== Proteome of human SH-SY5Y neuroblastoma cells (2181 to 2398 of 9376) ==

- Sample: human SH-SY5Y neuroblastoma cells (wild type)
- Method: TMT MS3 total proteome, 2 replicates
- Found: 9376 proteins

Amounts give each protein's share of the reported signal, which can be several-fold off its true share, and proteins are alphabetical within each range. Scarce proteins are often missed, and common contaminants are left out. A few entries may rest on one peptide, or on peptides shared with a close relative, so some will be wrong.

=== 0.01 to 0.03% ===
ABCC1; ACAT2; ACOX1; ACP1; AGAP3; AIMP2; APP; APPL1; ARAP1; ARFIP1; ARPC5L; ASAP1; ASL; ATAT1; ATL2; ATP6V1D; BABAM2; BACC1; BAG6; BUD13; CAB39; CASP3; CBX2; CCDC6; CCNK; CDC16.
CDC42BPA; CDKL5; CELF3; CEP41; CEP97; CERT1; CHLSN; CMTR1; CNPY2; COG5; COLGALT1; COPE; COX5A; CRK; CTTNBP2NL; DCK; DCP1A; DCTN4; DDX10; DDX52; DDX59; DHX8; DNAJC6; DUT; DYNLL1; EIF2B4.
ELAC2; ELMO1; ERO1A; EXOSC6; FABP5; FAM136A; FOCAD; FPGT; FRG1; GABPB1; GADD45GIP1; GALNT2; GBA1; GCLC; GET3; GM2A; GMFB; GNB1; GORASP2; GPATCH4; GPD2; GPSM1; GRWD1; GTF2B; GTPBP10; H2BC14.
HAND2; HAT1; HBS1L; HCCS; HECTD1; HSDL2; IAH1; IDH3A; IDH3B; INPPL1; INTS13; IPO4; IRF2BPL; ISCA1; ISG20L2; IST1; ITSN1; IVNS1ABP; KIF3B; KIFBP; KRI1; LBR; LRCH2; LSM4; MADD; MECP2.
MGMT; MINK1; MOB4; MRPL1; MRPL28; MRPS12; MRPS15; MRPS16; MRPS2; MRPS26; MSH3; MSRB2; NACC1; NARS2; NCALD; NCBP2; NDUFAF7; NDUFS3; NGDN; NIF3L1; NOVA1; NT5C3A; NUCB2; NUSAP1; OTULIN; OXA1L.
PAFAH1B3; PBDC1; PDHB; PDLIM4; PDLIM5; PDXP; PHF10; PHF5A; PHKB; PHOX2A; PIP4K2C; PKLR; PLCB4; PLD3; PLOD1; PLXNB2; PNPLA6; POLR2C; POLR3B; POP1; PPIL3; PPP4R2; PREB; PRKACA; PRKAG1; PRPSAP1.
PRRC1; PSMB4; PTRH2; PYGL; RAB14; RAB18; RALGAPA1; RASA1; RPL30; RPS6KA1; RRP1; RRP9; SAP130; SAP18; SDAD1; SEC13; SEC62; SEL1L; SEPTIN3; SETD2; SF1; SGPL1; SMAP; SMC5; SNAP29; SPG21.
SRGAP2; SRM; SRRM1; SRSF7; STAU2; STOML2; STRN4; SYT1; TBC1D5; TBCEL; TBL1XR1; TDP1; TFIP11; TM9SF3; TM9SF4; TMA16; TMPO; TNKS1BP1; TPMT; TRIM4; TRMT112; U2AF1; UBQLN2; UFL1; UPF2; UQCC2.
UQCRC2; UTP18; VAMP7; VCPIP1; VDAC3; VPS51; WDHD1; WRNIP1; XRN1; ZCCHC8.